== Chromodomain-helicase-DNA-binding protein 7 (CHD7) in Homo sapiens (entries 1 to 181 of 363) ==

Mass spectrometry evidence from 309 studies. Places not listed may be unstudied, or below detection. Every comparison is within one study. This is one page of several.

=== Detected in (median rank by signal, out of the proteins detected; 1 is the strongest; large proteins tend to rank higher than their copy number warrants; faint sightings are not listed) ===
* oral squamous cell carcinoma  #80 of 4600 (1 study)
* JJN-3 cells  #230 of 8400 (1 study)
* embryoid bodies  #240 of 7200 (1 study)
* MEL202 R625G-DEG cells  #300 of 7900 (1 study)
* OCI-Ly1 cells  #410 of 7900 (1 study)
* KBM-7 cells  #410 of 7500 (1 study)
* iPSC-derived neuronal cells  #430 of 7600 (1 study)
* NALM-6 cells  #440 of 8100 (1 study)
* patient-derived glioblastoma cells  #390 of 4100 (1 study)
* D283 Med cells  #660 of 9600 (1 study)
* NCI-H929 cells  #640 of 8500 (1 study)
* NLF cells  #510 of 3600 (1 study)
* iPSC-derived neural cells  #830 of 8300 (1 study)
* stem cell-derived islets  #750 of 4700 (1 study)
* NBL-S cells  #720 of 3900 (1 study)
* K029A cells  #1100 of 6600 (1 study)
* foreskin fibroblasts  #1400 of 9000 (1 study)
* stem cell-derived cerebral organoids  #1100 of 5600 (1 study)
* embryonic stem cells  #1300 of 6900 (5 studies, 460 to 1500)
* induced pluripotent stem cells  #1500 of 7700 (14 studies, middle half 1100 to 2000)
* cancer cell lines  #1500 of 7300 (1 study)
* induced neurons  #1600 of 7600 (3 studies, 360 to 2500)
* neural progenitor cells  #1700 of 7300 (3 studies, 1500 to 3500)
* SEM cells  #1900 of 8100 (1 study)
* iPS cells  #1300 of 3800 (4 studies, 1000 to 2800)
* LP-1 cells  #2000 of 8100 (1 study)
* T2 cells  #1500 of 4700 (1 study)
* NT2-D1 cells  #1600 of 4800 (1 study)
* SK-N-BE(2) cells (Homo sapiens with Human alphaherpesvirus 3)  #1700 of 5600 (1 study)
* KYSE-270 cells  #2100 of 8300 (1 study)
* SH-SY5Y cells  #2100 of 7500 (11 studies, middle half 1700 to 3000)
* LUHMES cells  #1700 of 4700 (2 studies, 1400 to 1900)
* MO3.13 cells  #1200 of 2200 (2 studies, 220 to 2100)
* Huh7 cells (Homo sapiens with MERS coronavirus)  #2100 of 6900 (1 study)
* iPSC-derived neurons  #2100 of 6900 (5 studies, 1300 to 3600)
* HEL92.1.7 cells  #1900 of 5800 (1 study)
* iPSC-derived cardiac cells  #2100 of 6800 (1 study)
* heart left ventricle  #1400 of 2800 (2 studies, 630 to 2100)
* Jurkat cells  #2300 of 7700 (3 studies, 2300 to 3700)
* neural stem cells  #2400 of 8400 (2 studies, 680 to 4100)
* LS1034 cells  #2400 of 7900 (1 study)
* MEG-01 cells  #2300 of 7400 (1 study)
* RS4;11 cells  #2100 of 5800 (1 study)
* OCI-AML5 cells  #2100 of 5900 (1 study)
* LPS141 cells  #2300 of 6600 (1 study)
* iPSC-derived midbrain progenitor cells  #2300 of 6700 (1 study)
* iPSC-derived cardiomyocytes  #2600 of 8600 (2 studies, 2500 to 2700)
* SU.86.86 cells  #2500 of 7900 (1 study)
* NCI-H1568 cells  #2400 of 7200 (1 study)
* fibroblasts  #2600 of 7600 (1 study)
* hESC-derived organoids  #2500 of 7200 (1 study)
* Mast97 cells  #2800 of 8700 (1 study)
* HT-29 cells  #2700 of 8300 (4 studies, 1900 to 4700)
* HL-60 cells  #2300 of 5800 (2 studies, 980 to 3500)
* medulloblastoma  #2600 of 7700 (2 studies, 1600 to 3700)
* KCNR cells  #2900 of 8700 (1 study)
* MAST109 cells  #2900 of 8700 (1 study)
* TT cells  #2800 of 8100 (1 study)
* COR-L24 cells  #2900 of 8500 (1 study)
* OPM-2 cells  #2900 of 8100 (1 study)
* NB1 cells  #3000 of 8300 (2 studies, 2600 to 3300)
* PC-3 and PC-3M cells  #1700 of 2600 (1 study)
* PeTa cells  #2000 of 3700 (1 study)
* Flp-In T-REx 293 cells  #3000 of 8300 (1 study)
* cerebral organoids  #2600 of 6100 (5 studies, 1800 to 4300)
* RC-K8 cells  #2900 of 7800 (1 study)
* neural stem cell spheroids  #1700 of 2600 (1 study)
* RD cells  #2900 of 7700 (2 studies, 2800 to 3000)
* diffuse intrinsic pontine glioma cells  #1700 of 2600 (1 study)
* Huh7 cells (Homo sapiens with Severe acute respiratory syndrome coronavirus 2)  #2900 of 7600 (1 study)
* RKO cells  #2800 of 7000 (3 studies, 2000 to 3900)
* Huh7 cells  #3000 of 7900 (6 studies, 2100 to 5500)
* low-grade serous ovarian cancer cells  #2000 of 3400 (1 study)
* colorectal cancer organoids  #2700 of 6200 (1 study)
* HaCaT cells (Homo sapiens with Human alphaherpesvirus 1)  #2800 of 6600 (1 study)
* peripheral blood AML blasts  #2600 of 5500 (1 study)
* HAP1 cells  #2900 of 7100 (9 studies, middle half 1700 to 3300)
* SK-MEL-239 cells  #2400 of 4700 (1 study)
* AML cells  #2600 of 5700 (1 study)
* SET-2 cells  #2700 of 5900 (1 study)
* GP2d cells  #2800 of 6200 (1 study)
* HLE-B3 cells  #2500 of 4600 (1 study)
* brainstem organoids  #2000 of 3000 (1 study)
* pluripotent stem cell-derived neurons  #2300 of 4100 (1 study)
* CD4+ T cells  #3200 of 7700 (2 studies, 1800 to 4600)
* SK-MEL-2 cells  #3000 of 6600 (1 study)
* ME-1 cells  #2800 of 5800 (1 study)
* T-REx-293 cells  #3600 of 8900 (1 study)
* HEK293T cells  #3000 of 6300 (21 studies, middle half 2400 to 3500)
* Caco-2 cells  #3200 of 7100 (2 studies, 2200 to 4200)
* THP-1 macrophages  #3200 of 7100 (1 study)
* THP-1 macrophages (Homo sapiens with Vaccinia virus)  #3200 of 7200 (1 study)
* HepG2 cells  #3400 of 8000 (8 studies, middle half 3300 to 4200)
* UT-7 cells  #3000 of 5900 (1 study)
* 293T cells  #3400 of 7600 (1 study)
* KM12 cells  #3200 of 6700 (1 study)
* LS180 cells  #4100 of 11000 (1 study)
* lymphoma cell lines  #3800 of 9100 (1 study)
* RH36 cells  #2600 of 4300 (1 study)
* 293T cells (Homo sapiens with Severe acute respiratory syndrome coronavirus 2)  #3400 of 7600 (1 study)
* HEK293 cells  #3300 of 7200 (21 studies, middle half 2900 to 4100)
* SKM-1 cells  #3100 of 6000 (1 study)
* H9 embryonic stem cells  #2700 of 4600 (1 study)
* medulloblastoma tumor  #3700 of 8300 (1 study)
* OCI-AML2 cells  #3200 of 6100 (1 study)
* PSN1 cells  #3900 of 8900 (1 study)
* NCI-H660 cells  #4000 of 9500 (1 study)
* germinal vesicle oocytes  #3200 of 6000 (1 study)
* PLB-985 cells  #3200 of 5900 (1 study)
* HaCaT cells  #3800 of 8100 (2 studies, 2900 to 4600)
* K562 cells  #3500 of 7100 (11 studies, middle half 3000 to 4200)
* SW480 cells  #3700 of 7900 (3 studies, 1800 to 5100)
* OVCAR-3 cells  #3900 of 8700 (2 studies, 3700 to 4200)
* 1321N1 cells  #4400 of 11000 (1 study)
* BT-474 cells  #3700 of 7700 (2 studies, 3600 to 3800)
* mesenchymal stem cells  #3400 of 6300 (1 study)
* gastric cancer cell lines  #3700 of 7500 (1 study)
* SUM159PT cells  #3400 of 6400 (3 studies, 1900 to 3700)
* A549 cells (Homo sapiens with Influenza A virus)  #4000 of 8800 (2 studies, 1800 to 6200)
* differentiated neural progenitor cells  #3300 of 5900 (1 study)
* KM12SM cells  #3500 of 6700 (1 study)
* OVCAR-8 cells  #3400 of 6300 (2 studies, 3100 to 3800)
* MCF7 cells  #3900 of 8000 (6 studies, 3200 to 5500)
* SK-N-BE(2) cells  #3500 of 6600 (2 studies, 1800 to 5300)
* MM6 cells  #3400 of 5900 (1 study)
* HCT116 cells  #3900 of 7600 (6 studies, 2800 to 4500)
* Caco-2 cells (Homo sapiens with Severe acute respiratory syndrome coronavirus 2)  #3500 of 6100 (2 studies, 2800 to 4200)
* HUVEC  #4200 of 8900 (2 studies, 3000 to 5500)
* Kasumi-1 cells  #3500 of 5900 (1 study)
* THP-1 cells  #3500 of 6100 (3 studies, 1700 to 4200)
* A375 cells  #3700 of 6400 (4 studies, 3000 to 4300)
* brain organoids (Homo sapiens with Oropouche virus)  #3300 of 5200 (1 study)
* PEO1 cells  #3600 of 6300 (1 study)
* WM239A cells  #3900 of 7200 (1 study)
* BE(2)-C cells  #4000 of 7400 (1 study)
* EOL-1 cells  #3500 of 5900 (1 study)
* T47D cells  #3500 of 5600 (1 study)
* KG-1a cells  #3600 of 6000 (1 study)
* A549 cells  #4300 of 8500 (2 studies, 4200 to 4300)
* SK-MEL-28 cells  #4800 of 11000 (1 study)
* cultured breast cell line  #3900 of 6900 (1 study)
* SD-1 cells  #3500 of 5700 (1 study)
* DLD-1 cells  #4500 of 9300 (2 studies, 3700 to 5300)
* KM12L4a cells  #3500 of 5600 (1 study)
* KM12C cells  #3900 of 6800 (1 study)
* NB4 cells  #3600 of 6000 (1 study)
* HT-1080 cells  #4400 of 8500 (2 studies, 4200 to 4600)
* CD8+ CAR-T cells  #3800 of 6400 (1 study)
* blastocyst  #3600 of 5800 (1 study)
* U2OS cells  #4200 of 7800 (6 studies, 3200 to 5900)
* lentoid bodies  #4500 of 8700 (1 study)
* SIG-M5 cells  #3700 of 5800 (1 study)
* BT-549 cells  #4200 of 7500 (1 study)
* MV4-11 cells  #4300 of 7700 (2 studies, 4200 to 4400)
* MCF10A cells  #3700 of 5600 (3 studies, 750 to 5100)
* SK-BR-3 cells  #3700 of 5600 (1 study)
* AMO-1 cells  #3600 of 5300 (1 study)
* pancreatic cancer cells  #4100 of 7000 (2 studies, 2900 to 5400)
* Merkel cell carcinoma xenograft tumor (Homo sapiens with Mus musculus)  #5100 of 11000 (1 study)
* Huh7 cells (Homo sapiens with SARS coronavirus)  #4000 of 6500 (1 study)
* H460 cells  #4000 of 6500 (1 study)
* 22Rv1 cells  #4100 of 6600 (2 studies)
* SW620 cells  #4100 of 6800 (3 studies, 3300 to 5100)
* KG-1 cells  #3900 of 6000 (1 study)
* HEK293T cells (Homo sapiens with Severe acute respiratory syndrome coronavirus 2)  #3700 of 5200 (1 study)
* MDA-MB-468 cells  #4600 of 8200 (2 studies, 3900 to 5400)
* Flp-In 293 cells  #4500 of 7700 (1 study)
* MD55A3 cells  #4500 of 7700 (1 study)
* midbrain organoids  #4100 of 6300 (1 study)
* double-positive cells  #3900 of 5800 (1 study)
* HFFF-TERT fibroblasts (Homo sapiens with human cytomegalovirus)  #4500 of 7300 (1 study)
* HPAC cells  #4100 of 6100 (1 study)
* ML-2 cells  #4000 of 5800 (1 study)
* iPSC-derived endothelial cells  #4300 of 6700 (1 study)
* Calu-3 cells  #4500 of 7400 (1 study)
* SW1463 cells  #4900 of 8600 (1 study)
* PC-3 cells  #4400 of 6800 (2 studies, 2700 to 6100)
* OV231 cells  #4500 of 7200 (1 study)
* iPSC-derived dopaminergic neurons  #5000 of 8800 (1 study)
* HEK293 Flp-In cells  #5000 of 8400 (1 study)
* TEX cells  #4400 of 6800 (1 study)